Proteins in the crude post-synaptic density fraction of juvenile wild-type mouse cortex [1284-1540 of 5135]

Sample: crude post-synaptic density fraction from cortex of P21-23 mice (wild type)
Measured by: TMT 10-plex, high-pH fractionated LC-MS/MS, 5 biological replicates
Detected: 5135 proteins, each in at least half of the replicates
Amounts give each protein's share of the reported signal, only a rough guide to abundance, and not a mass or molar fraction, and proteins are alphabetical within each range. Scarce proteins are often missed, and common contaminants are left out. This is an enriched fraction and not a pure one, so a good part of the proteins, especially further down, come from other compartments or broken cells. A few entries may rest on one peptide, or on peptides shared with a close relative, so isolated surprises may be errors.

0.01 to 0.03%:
{"gene": "Abcb8", "description": "Mitochondrial potassium channel ATP-binding subunit", "usual location": "mitochondrion"}
{"gene": "Abhd11", "description": "sn-1-specific diacylglycerol lipase ABHD11", "usual location": "mitochondrion"}
{"gene": "Abi2", "description": "Abl interactor 2", "usual location": "cell projection and lamellipodium"}
{"gene": "Acaa2", "description": "3-ketoacyl-CoA thiolase, mitochondrial", "usual location": "mitochondrion"}
{"gene": "Acaca", "description": "Acetyl-CoA carboxylase 1", "usual location": "cytoplasm and cytosol"}
{"gene": "Acox1", "description": "Peroxisomal acyl-coenzyme A oxidase 1", "usual location": "peroxisome"}
{"gene": "Acsl4", "description": "Long-chain-fatty-acid--CoA ligase 4", "usual location": "mitochondrion and peroxisome"}
{"gene": "Adcy5", "description": "Adenylate cyclase type 5", "usual location": "cell membrane and cell projection"}
{"gene": "Adcy9", "description": "Adenylate cyclase type 9", "usual location": "cell membrane"}
{"gene": "Agpat3", "description": "1-acyl-sn-glycerol-3-phosphate acyltransferase gamma", "usual location": "endoplasmic reticulum and nucleus"}
{"gene": "Aimp1", "description": "Aminoacyl tRNA synthase complex-interacting multifunctional protein 1", "usual location": "nucleus and cytoplasm"}
{"gene": "Aimp2", "description": "Aminoacyl tRNA synthase complex-interacting multifunctional protein 2", "usual location": "cytoplasm and cytosol"}
{"gene": "Akap1", "description": "A-kinase anchor protein 1, mitochondrial", "usual location": "mitochondrion and endoplasmic reticulum"}
{"gene": "Alb", "description": "Albumin", "usual location": "secreted"}
{"gene": "Alcam", "description": "CD166 antigen", "usual location": "cell membrane and cell projection"}
{"gene": "Aldh1b1", "description": "Aldehyde dehydrogenase X, mitochondrial", "usual location": "mitochondrion"}
{"gene": "Aldh1l1", "description": "Cytosolic 10-formyltetrahydrofolate dehydrogenase", "usual location": "cytoplasm and cytosol"}
{"gene": "Aldh5a1", "description": "Succinate-semialdehyde dehydrogenase, mitochondrial", "usual location": "mitochondrion"}
{"gene": "Aldoc", "description": "Fructose-bisphosphate aldolase C", "usual location": ""}
{"gene": "Ank1", "description": "Ankyrin-1", "usual location": "cytoplasm and cytoskeleton"}
{"gene": "Anp32a", "description": "Acidic leucine-rich nuclear phosphoprotein 32 family member A", "usual location": "nucleus and cytoplasm"}
{"gene": "Apc2", "description": "Adenomatous polyposis coli protein 2", "usual location": "cytoplasm and cytoskeleton"}
{"gene": "Arhgdia", "description": "Rho GDP-dissociation inhibitor 1", "usual location": "cytoplasm"}
{"gene": "Armc1", "description": "Armadillo repeat-containing protein 1", "usual location": "cytoplasm and mitochondrion"}
{"gene": "Arpc5", "description": "Actin-related protein 2/3 complex subunit 5", "usual location": "cytoplasm and cytoskeleton"}
{"gene": "Atp2c1", "description": "Calcium-transporting ATPase type 2C member 1", "usual location": "Golgi"}
{"gene": "Atp5mj", "description": "ATP synthase F(0) complex subunit j, mitochondrial", "usual location": "mitochondrion"}
{"gene": "Atrn", "description": "Attractin", "usual location": "cell membrane"}
{"gene": "Atxn10", "description": "Ataxin-10", "usual location": "cytoplasm and perinuclear region"}
{"gene": "Bcl2l13", "description": "Bcl-2-like protein 13", "usual location": "mitochondrion"}
{"gene": "Birc6", "description": "Dual E2 ubiquitin-conjugating enzyme/E3 ubiquitin-protein ligase BIRC6", "usual location": "Golgi and endosome"}
{"gene": "Bltp2", "description": "Bridge-like lipid transfer protein family member 2", "usual location": "cell membrane and endoplasmic reticulum"}
{"gene": "Bltp3b", "description": "Bridge-like lipid transfer protein family member 3B", "usual location": "cytoplasm and cytosol"}
{"gene": "Bpnt1", "description": "3'(2'),5'-bisphosphate nucleotidase 1", "usual location": ""}
{"gene": "Brinp2", "description": "BMP/retinoic acid-inducible neural-specific protein 2", "usual location": "secreted"}
{"gene": "Bzw1", "description": "eIF5-mimic protein 2", "usual location": ""}
{"gene": "Cap2", "description": "Adenylyl cyclase-associated protein 2", "usual location": "cell membrane"}
{"gene": "Carmil1", "description": "F-actin-uncapping protein LRRC16A", "usual location": "cytoplasm and cytoskeleton"}
{"gene": "Cbr4", "description": "3-oxoacyl-[acyl-carrier-protein] reductase", "usual location": "mitochondrion"}
{"gene": "Ccdc51", "description": "Mitochondrial potassium channel", "usual location": "mitochondrion"}
{"gene": "Cd200", "description": "OX-2 membrane glycoprotein", "usual location": "cell membrane"}
{"gene": "Cdipt", "description": "CDP-diacylglycerol--inositol 3-phosphatidyltransferase", "usual location": "endoplasmic reticulum and cell membrane"}
{"gene": "Cdk5", "description": "Cyclin-dependent kinase 5", "usual location": "nucleus and cytoplasm"}
{"gene": "Celf4", "description": "CUGBP Elav-like family member 4", "usual location": "nucleus and cytoplasm"}
{"gene": "Cep131", "description": "Centrosomal protein of 131 kDa", "usual location": "cytoplasm and cytoskeleton"}
{"gene": "Chmp2b", "description": "Charged multivesicular body protein 2b", "usual location": "cytoplasm and cytosol"}
{"gene": "Clcn3", "description": "H(+)/Cl(-) exchange transporter 3", "usual location": "cytoplasmic vesicle and secretory vesicle membrane"}
{"gene": "Clstn1", "description": "Calsyntenin-1", "usual location": "postsynaptic cell membrane and endoplasmic reticulum"}
{"gene": "Clu", "description": "Clusterin", "usual location": "secreted and nucleus"}
{"gene": "Cntn3", "description": "Contactin-3", "usual location": "cell membrane"}
{"gene": "Cntn4", "description": "Contactin-4", "usual location": "cell membrane and secreted"}
{"gene": "Cox6a1", "description": "Cytochrome c oxidase subunit 6A1, mitochondrial", "usual location": "mitochondrion"}
{"gene": "Crat", "description": "Carnitine O-acetyltransferase", "usual location": "endoplasmic reticulum and peroxisome"}
{"gene": "Crip2", "description": "Cysteine-rich protein 2", "usual location": ""}
{"gene": "Cse1l", "description": "Exportin-2", "usual location": "cytoplasm and nucleus"}
{"gene": "Cyrib", "description": "CYFIP-related Rac1 interactor B", "usual location": "membrane and mitochondrion"}
{"gene": "Dctn4", "description": "Dynactin subunit 4", "usual location": "cytoplasm and cytoskeleton"}
{"gene": "Dctn5", "description": "Dynactin subunit 5", "usual location": "cytoplasm and cytoskeleton"}
{"gene": "Ddn", "description": "Dendrin", "usual location": "cell projection and dendritic spine membrane"}
{"gene": "Ddx17", "description": "Probable ATP-dependent RNA helicase DDX17", "usual location": "nucleus and nucleolus"}
{"gene": "Ddx6", "description": "Probable ATP-dependent RNA helicase DDX6", "usual location": "cytoplasm and p-body"}
{"gene": "Dgke", "description": "Diacylglycerol kinase epsilon", "usual location": "membrane and cytoplasm"}
{"gene": "Dhrs7b", "description": "Dehydrogenase/reductase SDR family member 7B", "usual location": "endoplasmic reticulum"}
{"gene": "Diras2", "description": "GTP-binding protein Di-Ras2", "usual location": "cell membrane"}
{"gene": "Dlg5", "description": "Disks large homolog 5", "usual location": "cell junction and cell membrane"}
{"gene": "Dlgap1", "description": "Disks large-associated protein 1", "usual location": "cell membrane and postsynaptic density"}
{"gene": "Dmwd", "description": "Dystrophia myotonica WD repeat-containing protein", "usual location": "cytoplasm and nucleus"}
{"gene": "Dnajc19", "description": "Mitochondrial import inner membrane translocase subunit TIM14", "usual location": "mitochondrion"}
{"gene": "Dock11", "description": "Dedicator of cytokinesis protein 11", "usual location": ""}
{"gene": "Dock3", "description": "Dedicator of cytokinesis protein 3", "usual location": "cytoplasm"}
{"gene": "Dscam", "description": "Cell adhesion molecule DSCAM", "usual location": "cell membrane and cell projection"}
{"gene": "Dtna", "description": "Dystrobrevin alpha", "usual location": "cytoplasm and synapse"}
{"gene": "Dync1i1", "description": "Cytoplasmic dynein 1 intermediate chain 1", "usual location": "cytoplasm and chromosome"}
{"gene": "Dync1li2", "description": "Cytoplasmic dynein 1 light intermediate chain 2", "usual location": "cytoplasm and cytoskeleton"}
{"gene": "Edc4", "description": "Enhancer of mRNA-decapping protein 4", "usual location": "cytoplasm and p-body"}
{"gene": "Eefsec", "description": "Selenocysteine-specific elongation factor", "usual location": "cytoplasm and nucleus"}
{"gene": "Eif5", "description": "Eukaryotic translation initiation factor 5", "usual location": "cytoplasm"}
{"gene": "Eif5b", "description": "Eukaryotic translation initiation factor 5B", "usual location": "cytoplasm"}
{"gene": "Elfn1", "description": "Protein ELFN1", "usual location": "membrane and cell projection"}
{"gene": "Elp1", "description": "Elongator complex protein 1", "usual location": "cytoplasm and nucleus"}
{"gene": "Eml5", "description": "Echinoderm microtubule-associated protein-like 5", "usual location": "cytoplasm and cytoskeleton"}
{"gene": "Enah", "description": "Protein enabled homolog", "usual location": "cytoplasm and cytoskeleton"}
{"gene": "Epha6", "description": "Ephrin type-A receptor 6", "usual location": "membrane"}
{"gene": "Epm2aip1", "description": "EPM2A-interacting protein 1", "usual location": "endoplasmic reticulum"}
{"gene": "Eps8", "description": "Epidermal growth factor receptor kinase substrate 8", "usual location": "cytoplasm and cell cortex"}
{"gene": "Fahd1", "description": "Oxaloacetate tautomerase FAHD1, mitochondrial", "usual location": "mitochondrion and cytoplasm"}
{"gene": "Fam110b", "description": "Protein FAM110B", "usual location": "cytoplasm and cytoskeleton"}
{"gene": "Fam171a2", "description": "Protein FAM171A2", "usual location": "membrane"}
{"gene": "Farsb", "description": "Phenylalanine--tRNA ligase beta subunit", "usual location": "cytoplasm"}
{"gene": "Fer", "description": "Tyrosine-protein kinase Fer", "usual location": "cytoplasm and cytoskeleton"}
{"gene": "Fmnl1", "description": "Formin-like protein 1", "usual location": "cytoplasm and cell membrane"}
{"gene": "Gabra3", "description": "Gamma-aminobutyric acid receptor subunit alpha-3", "usual location": "postsynaptic cell membrane and cell membrane"}
{"gene": "Gapvd1", "description": "GTPase-activating protein and VPS9 domain-containing protein 1", "usual location": "membrane and endosome"}
{"gene": "Gas2l1", "description": "GAS2-like protein 1", "usual location": "cytoplasm and cytoskeleton"}
{"gene": "Gdap1l1", "description": "Ganglioside-induced differentiation-associated protein 1-like 1", "usual location": ""}
{"gene": "Gdi1", "description": "Rab GDP dissociation inhibitor alpha", "usual location": "cytoplasm and Golgi"}
{"gene": "Gdpd1", "description": "Lysophospholipase D GDPD1", "usual location": "cytoplasm and membrane"}
{"gene": "Gna13", "description": "Guanine nucleotide-binding protein subunit alpha-13", "usual location": "membrane and melanosome"}
{"gene": "Gnas", "description": "Guanine nucleotide-binding protein G(s) subunit alpha isoforms XLas", "usual location": "cell membrane and apical cell membrane"}
{"gene": "Gnb5", "description": "Guanine nucleotide-binding protein subunit beta-5", "usual location": "membrane"}
{"gene": "Gng13", "description": "Guanine nucleotide-binding protein G(I)/G(S)/G(O) subunit gamma-13", "usual location": "cell membrane"}
{"gene": "Gng4", "description": "Guanine nucleotide-binding protein G(I)/G(S)/G(O) subunit gamma-4", "usual location": "cell membrane"}
{"gene": "Gnl1", "description": "Guanine nucleotide-binding protein-like 1", "usual location": ""}
{"gene": "GOLGA7B", "description": "Golgin subfamily A member 7B", "usual location": "cell membrane and Golgi"}
{"gene": "Gpx4", "description": "Phospholipid hydroperoxide glutathione peroxidase GPX4", "usual location": "mitochondrion and cytoplasm"}
{"gene": "Gramd1b", "description": "Protein Aster-B", "usual location": "endoplasmic reticulum and cell membrane"}
{"gene": "Gripap1", "description": "GRIP1-associated protein 1", "usual location": "early endosome membrane and recycling endosome membrane"}
{"gene": "Grk6", "description": "G protein-coupled receptor kinase 6", "usual location": "membrane"}
{"gene": "Gtpbp1", "description": "GTP-binding protein 1", "usual location": "cytoplasm"}
{"gene": "Gucy1b1", "description": "Guanylate cyclase soluble subunit beta-1", "usual location": "cytoplasm"}
{"gene": "Hacd3", "description": "Very-long-chain (3R)-3-hydroxyacyl-CoA dehydratase 3", "usual location": "endoplasmic reticulum"}
{"gene": "Hars2", "description": "Histidine--tRNA ligase, mitochondrial", "usual location": "mitochondrion"}
{"gene": "Hba", "description": "Hemoglobin subunit alpha", "usual location": ""}
{"gene": "Herc2", "description": "E3 ubiquitin-protein ligase HERC2", "usual location": "cytoplasm and cytoskeleton"}
{"gene": "Hgs", "description": "Hepatocyte growth factor-regulated tyrosine kinase substrate", "usual location": "cytoplasm and early endosome membrane"}
{"gene": "Hmox2", "description": "Heme oxygenase 2", "usual location": "microsome membrane and endoplasmic reticulum"}
{"gene": "Hnrnpa0", "description": "Heterogeneous nuclear ribonucleoprotein A0", "usual location": "nucleus"}
{"gene": "Hnrnpl", "description": "Heterogeneous nuclear ribonucleoprotein L", "usual location": "nucleus and nucleoplasm"}
{"gene": "Ilk", "description": "Scaffold protein ILK", "usual location": "cell junction and focal adhesion"}
{"gene": "Inpp5f", "description": "Phosphatidylinositide phosphatase SAC2", "usual location": "membrane and clathrin-coated pit"}
{"gene": "Jph4", "description": "Junctophilin-4", "usual location": "cell membrane and endoplasmic reticulum"}
{"gene": "Kcnn2", "description": "Small conductance calcium-activated potassium channel protein 2", "usual location": "membrane and cytoplasm"}
{"gene": "Kcnq5", "description": "Potassium voltage-gated channel subfamily KQT member 5", "usual location": "cell membrane"}
{"gene": "Kirrel3", "description": "Kin of IRRE-like protein 3", "usual location": "cell membrane and cell projection"}
{"gene": "Lmbrd2", "description": "G-protein coupled receptor-associated protein LMBRD2", "usual location": "cell membrane"}
{"gene": "Lmna", "description": "Prelamin-A/C", "usual location": "nucleus and nucleoplasm"}
{"gene": "Lrp1b", "description": "Low-density lipoprotein receptor-related protein 1B", "usual location": "membrane"}
{"gene": "Lrrc47", "description": "Leucine-rich repeat-containing protein 47", "usual location": ""}
{"gene": "Lrrc8a", "description": "Volume-regulated anion channel subunit LRRC8A", "usual location": "cell membrane and lysosome"}
{"gene": "Lypla2", "description": "Acyl-protein thioesterase 2", "usual location": "cytoplasm"}
{"gene": "Mag", "description": "Myelin-associated glycoprotein", "usual location": "cell membrane and membrane raft"}
{"gene": "Magi1", "description": "Membrane-associated guanylate kinase, WW and PDZ domain-containing protein 1", "usual location": "cytoplasm and cell membrane"}
{"gene": "Map4k3", "description": "Mitogen-activated protein kinase kinase kinase kinase 3", "usual location": ""}
{"gene": "Map4k4", "description": "Mitogen-activated protein kinase kinase kinase kinase 4", "usual location": "cytoplasm"}
{"gene": "Mapk10", "description": "Mitogen-activated protein kinase 10", "usual location": "cytoplasm and membrane"}
{"gene": "Mapk3", "description": "Mitogen-activated protein kinase 3", "usual location": "cytoplasm and nucleus"}
{"gene": "Marcks", "description": "Myristoylated alanine-rich C-kinase substrate", "usual location": "cell membrane and cytoplasm"}
{"gene": "Marcksl1", "description": "MARCKS-related protein", "usual location": "cytoplasm and cytoskeleton"}
{"gene": "Mcu", "description": "Calcium uniporter protein, mitochondrial", "usual location": "mitochondrion"}
{"gene": "Mpdz", "description": "Multiple PDZ domain protein", "usual location": "cell membrane and apical cell membrane"}
{"gene": "Mrpl9", "description": "Large ribosomal subunit protein bL9m", "usual location": "mitochondrion"}
{"gene": "Mrps15", "description": "Small ribosomal subunit protein uS15m", "usual location": "mitochondrion"}
{"gene": "Mrps22", "description": "Small ribosomal subunit protein mS22", "usual location": "mitochondrion"}
{"gene": "Mtpap", "description": "Poly(A) RNA polymerase, mitochondrial", "usual location": "cytoplasm and mitochondrion"}
{"gene": "Mul1", "description": "Mitochondrial ubiquitin ligase activator of NFKB 1", "usual location": "mitochondrion and peroxisome"}
{"gene": "Napg", "description": "Gamma-soluble NSF attachment protein", "usual location": "membrane and Golgi"}
{"gene": "Ndel1", "description": "Nuclear distribution protein nudE-like 1", "usual location": "cytoplasm and cytoskeleton"}
{"gene": "Ndrg4", "description": "Protein NDRG4", "usual location": "cytoplasm and cytosol"}
{"gene": "Ndufa6", "description": "NADH dehydrogenase [ubiquinone] 1 alpha subcomplex subunit 6", "usual location": "mitochondrion"}
{"gene": "Ndufa8", "description": "NADH dehydrogenase [ubiquinone] 1 alpha subcomplex subunit 8", "usual location": "mitochondrion"}
{"gene": "Nolc1", "description": "Nucleolar and coiled-body phosphoprotein 1", "usual location": "nucleus and nucleolus"}
{"gene": "Nptx1", "description": "Neuronal pentraxin-1", "usual location": "secreted and cytoplasmic vesicle"}
{"gene": "Nsmf", "description": "NMDA receptor synaptonuclear signaling and neuronal migration factor", "usual location": "nucleus and cytoplasm"}
{"gene": "Ntrk2", "description": "BDNF/NT-3 growth factors receptor", "usual location": "cell membrane and endosome membrane"}
{"gene": "Nyap2", "description": "Neuronal tyrosine-phosphorylated phosphoinositide-3-kinase adapter 2", "usual location": ""}
{"gene": "Ola1", "description": "Obg-like ATPase 1", "usual location": "cytoplasm and nucleus"}
{"gene": "Olfm2", "description": "Noelin-2", "usual location": "secreted and synapse"}
{"gene": "Osbpl6", "description": "Oxysterol-binding protein-related protein 6", "usual location": "nucleus and cytoplasm"}
{"gene": "Parp1", "description": "Poly [ADP-ribose] polymerase 1", "usual location": "chromosome and nucleus"}
{"gene": "Pcnt", "description": "Pericentrin", "usual location": "cytoplasm and cytoskeleton"}
{"gene": "Pde4d", "description": "3',5'-cyclic-AMP phosphodiesterase 4D", "usual location": "cytoplasm and membrane"}
{"gene": "Pdia6", "description": "Protein disulfide-isomerase A6", "usual location": "endoplasmic reticulum and cell membrane"}
{"gene": "Pdp1", "description": "[Pyruvate dehydrogenase [acetyl-transferring]]-phosphatase 1, mitochondrial", "usual location": "mitochondrion"}
{"gene": "Pex11b", "description": "Peroxisomal membrane protein 11B", "usual location": "peroxisome"}
{"gene": "Pgk1", "description": "Phosphoglycerate kinase 1", "usual location": "cytoplasm and cytosol"}
{"gene": "Pisd", "description": "Phosphatidylserine decarboxylase proenzyme, mitochondrial", "usual location": "mitochondrion and cytoplasm"}
{"gene": "Plppr3", "description": "Phospholipid phosphatase-related protein type 3", "usual location": "membrane"}
{"gene": "Pmpcb", "description": "Mitochondrial-processing peptidase subunit beta", "usual location": "mitochondrion"}
{"gene": "Poglut1", "description": "Protein O-glucosyltransferase 1", "usual location": "endoplasmic reticulum"}
{"gene": "Ppp1cc", "description": "Serine/threonine-protein phosphatase PP1-gamma catalytic subunit", "usual location": "cytoplasm and nucleus"}
{"gene": "Ppp2cb", "description": "Serine/threonine-protein phosphatase 2A catalytic subunit beta isoform", "usual location": "cytoplasm and nucleus"}
{"gene": "Ppp2r5c", "description": "Serine/threonine-protein phosphatase 2A 56 kDa regulatory subunit gamma isoform", "usual location": "nucleus and chromosome"}
{"gene": "Prkra", "description": "Interferon-inducible double-stranded RNA-dependent protein kinase activator A", "usual location": "cytoplasm and perinuclear region"}
{"gene": "Prmt8", "description": "Protein arginine N-methyltransferase 8", "usual location": "cell membrane"}
{"gene": "Prpf19", "description": "Pre-mRNA-processing factor 19", "usual location": "nucleus and nucleoplasm"}
{"gene": "Prrt2", "description": "Proline-rich transmembrane protein 2", "usual location": "cell membrane and presynaptic cell membrane"}
{"gene": "Psmd11", "description": "26S proteasome non-ATPase regulatory subunit 11", "usual location": ""}
{"gene": "Psmd13", "description": "26S proteasome non-ATPase regulatory subunit 13", "usual location": ""}
{"gene": "Psmd2", "description": "26S proteasome non-ATPase regulatory subunit 2", "usual location": ""}
{"gene": "Ptk2", "description": "Focal adhesion kinase 1", "usual location": "cell junction and focal adhesion"}
{"gene": "Ptpn23", "description": "Tyrosine-protein phosphatase non-receptor type 23", "usual location": "nucleus and cytoplasm"}
{"gene": "Rab12", "description": "Ras-related protein Rab-12", "usual location": "recycling endosome membrane and lysosome"}
{"gene": "Rab14", "description": "Ras-related protein Rab-14", "usual location": "recycling endosome and early endosome membrane"}
{"gene": "Rab15", "description": "Ras-related protein Rab-15", "usual location": "cell membrane"}
{"gene": "Rab39b", "description": "Ras-related protein Rab-39B", "usual location": "cell membrane and cytoplasmic vesicle membrane"}
{"gene": "Rab6a", "description": "Ras-related protein Rab-6A", "usual location": "Golgi and cytoplasmic vesicle"}
{"gene": "Ranbp2", "description": "E3 SUMO-protein ligase RanBP2", "usual location": "nucleus and nuclear pore complex"}
{"gene": "Rangap1", "description": "Ran GTPase-activating protein 1", "usual location": "cytoplasm and nucleus"}
{"gene": "Rars1", "description": "Arginine--tRNA ligase, cytoplasmic", "usual location": "cytoplasm and cytosol"}
{"gene": "Rars2", "description": "Probable arginine--tRNA ligase, mitochondrial", "usual location": "mitochondrion"}
{"gene": "Rasgrf1", "description": "Ras-specific guanine nucleotide-releasing factor 1", "usual location": ""}
{"gene": "Rasgrp2", "description": "RAS guanyl-releasing protein 2", "usual location": "cytoplasm and cytosol"}
{"gene": "Rdh13", "description": "Retinol dehydrogenase 13", "usual location": "mitochondrion"}
{"gene": "Relch", "description": "RAB11-binding protein RELCH", "usual location": "recycling endosome and Golgi"}
{"gene": "Rgs14", "description": "Regulator of G-protein signaling 14", "usual location": "nucleus and pml body"}
{"gene": "Rgs20", "description": "Regulator of G-protein signaling 20", "usual location": "membrane and nucleus"}
{"gene": "Rimbp2", "description": "RIMS-binding protein 2", "usual location": "cell membrane and synapse"}
{"gene": "Rims4", "description": "Regulating synaptic membrane exocytosis protein 4", "usual location": "synapse"}
{"gene": "Rogdi", "description": "Protein rogdi homolog", "usual location": "nucleus and presynapse"}
{"gene": "Rp2", "description": "Protein XRP2", "usual location": "cell membrane and cell projection"}
{"gene": "Rpl10a", "description": "Large ribosomal subunit protein uL1", "usual location": "cytoplasm"}
{"gene": "Rpl27a", "description": "Large ribosomal subunit protein uL15", "usual location": "cytoplasm"}
{"gene": "Rps14", "description": "Small ribosomal subunit protein uS11", "usual location": "cytoplasm and nucleus"}
{"gene": "Rptor", "description": "Regulatory-associated protein of mTOR", "usual location": "cytoplasm and lysosome"}
{"gene": "Ruvbl2", "description": "RuvB-like 2", "usual location": "nucleus and nucleoplasm"}
{"gene": "Sacm1l", "description": "Phosphatidylinositol-3-phosphatase SAC1", "usual location": "endoplasmic reticulum and Golgi"}
{"gene": "Sh3glb2", "description": "Endophilin-B2", "usual location": "cytoplasm"}
{"gene": "Sh3pxd2a", "description": "SH3 and PX domain-containing protein 2A", "usual location": "cytoplasm and cell projection"}
{"gene": "Shisa6", "description": "Protein shisa-6", "usual location": "postsynaptic density membrane"}
{"gene": "Slc12a6", "description": "Solute carrier family 12 member 6", "usual location": "cell membrane and basolateral cell membrane"}
{"gene": "Slc16a7", "description": "Monocarboxylate transporter 2", "usual location": "cell membrane and cytoplasm"}
{"gene": "Slc25a10", "description": "Mitochondrial dicarboxylate carrier", "usual location": "mitochondrion"}
{"gene": "Slc25a20", "description": "Mitochondrial carnitine/acylcarnitine carrier protein", "usual location": "mitochondrion"}
{"gene": "Slc25a42", "description": "Mitochondrial coenzyme A transporter SLC25A42", "usual location": "mitochondrion"}
{"gene": "Slc25a51", "description": "Mitochondrial nicotinamide adenine dinucleotide transporter SLC25A51", "usual location": "mitochondrion"}
{"gene": "Snrk", "description": "SNF-related serine/threonine-protein kinase", "usual location": "nucleus"}
{"gene": "Snx3", "description": "Sorting nexin-3", "usual location": "early endosome and cytoplasmic vesicle"}
{"gene": "Specc1l", "description": "Cytospin-A", "usual location": "cytoplasm and cytoskeleton"}
{"gene": "Srprb", "description": "Signal recognition particle receptor subunit beta", "usual location": "endoplasmic reticulum"}
{"gene": "Srsf3", "description": "Serine/arginine-rich splicing factor 3", "usual location": "nucleus and cytoplasm"}
{"gene": "Ssbp1", "description": "Single-stranded DNA-binding protein, mitochondrial", "usual location": "mitochondrion"}
{"gene": "Stau2", "description": "Double-stranded RNA-binding protein Staufen homolog 2", "usual location": "cytoplasm and nucleus"}
{"gene": "Stoml2", "description": "Stomatin-like protein 2, mitochondrial", "usual location": "cell membrane and mitochondrion"}
{"gene": "Stx1a", "description": "Syntaxin-1A", "usual location": "cytoplasmic vesicle and secretory vesicle"}
{"gene": "Sugt1", "description": "Protein SGT1 homolog", "usual location": "cytoplasm and nucleus"}
{"gene": "Syt11", "description": "Synaptotagmin-11", "usual location": "cytoplasmic vesicle membrane and perikaryon"}
{"gene": "Taco1", "description": "Translational activator of cytochrome c oxidase 1", "usual location": "mitochondrion"}
{"gene": "Tenm3", "description": "Teneurin-3", "usual location": "cell membrane and cell projection"}
{"gene": "Thnsl1", "description": "Threonine synthase-like 1", "usual location": ""}
{"gene": "Thsd7a", "description": "Thrombospondin type-1 domain-containing protein 7A", "usual location": "cell membrane and cell projection"}
{"gene": "Tiam1", "description": "Rho guanine nucleotide exchange factor TIAM1", "usual location": "cell junction and cell membrane"}
{"gene": "Timm9", "description": "Mitochondrial import inner membrane translocase subunit Tim9", "usual location": "mitochondrion"}
{"gene": "Top2b", "description": "DNA topoisomerase 2-beta", "usual location": "nucleus and nucleolus"}
{"gene": "Tpm3", "description": "Tropomyosin alpha-3 chain", "usual location": "cytoplasm and cytoskeleton"}
{"gene": "Trim28", "description": "Transcription intermediary factor 1-beta", "usual location": "nucleus"}
{"gene": "Tubb2b", "description": "Tubulin beta-2B chain", "usual location": "cytoplasm and cytoskeleton"}
{"gene": "Tusc3", "description": "Dolichyl-diphosphooligosaccharide--protein glycosyltransferase subunit TUSC3", "usual location": "endoplasmic reticulum"}
{"gene": "Twf1", "description": "Twinfilin-1", "usual location": "cytoplasm and cytoskeleton"}
{"gene": "Ube2n", "description": "Ubiquitin-conjugating enzyme E2 N", "usual location": "nucleus and cytoplasm"}
{"gene": "Ube2o", "description": "(E3-independent) E2 ubiquitin-conjugating enzyme UBE2O", "usual location": "cytoplasm and nucleus"}
{"gene": "Ube2v2", "description": "Ubiquitin-conjugating enzyme E2 variant 2", "usual location": ""}
{"gene": "Ubtf", "description": "Nucleolar transcription factor 1", "usual location": "nucleus and nucleolus"}
{"gene": "Unc79", "description": "Protein unc-79 homolog", "usual location": "cell membrane"}
{"gene": "Unc80", "description": "Protein unc-80 homolog", "usual location": "cell membrane and cell projection"}
{"gene": "Usp5", "description": "Ubiquitin carboxyl-terminal hydrolase 5", "usual location": "cytoplasm and stress granule"}
{"gene": "Vat1", "description": "Synaptic vesicle membrane protein VAT-1 homolog", "usual location": "cytoplasm and mitochondrion"}
{"gene": "Vps51", "description": "Vacuolar protein sorting-associated protein 51 homolog", "usual location": "Golgi and recycling endosome"}
{"gene": "Vps9d1", "description": "VPS9 domain-containing protein 1", "usual location": ""}
{"gene": "Wasl", "description": "Actin nucleation-promoting factor WASL", "usual location": "cytoplasm and cytoskeleton"}
{"gene": "Wipf3", "description": "WAS/WASL-interacting protein family member 3", "usual location": "cytoplasm"}
{"gene": "Wnk1", "description": "Serine/threonine-protein kinase WNK1", "usual location": "cytoplasm and nucleus"}
{"gene": "Xkr4", "description": "XK-related protein 4", "usual location": "cell membrane"}
{"gene": "Yars2", "description": "Tyrosine--tRNA ligase, mitochondrial", "usual location": "mitochondrion"}
{"gene": "Zdhhc8", "description": "Palmitoyltransferase ZDHHC8", "usual location": "Golgi and mitochondrion"}
{"gene": "Zfr", "description": "Zinc finger RNA-binding protein", "usual location": "nucleus and cytoplasm"}
{"gene": "Znf365", "description": "Protein ZNF365", "usual location": "cytoplasm and cytoskeleton"}
{"gene": "Zwint", "description": "Outer kinetochore KNL1 complex subunit ZWINT", "usual location": "nucleus and chromosome"}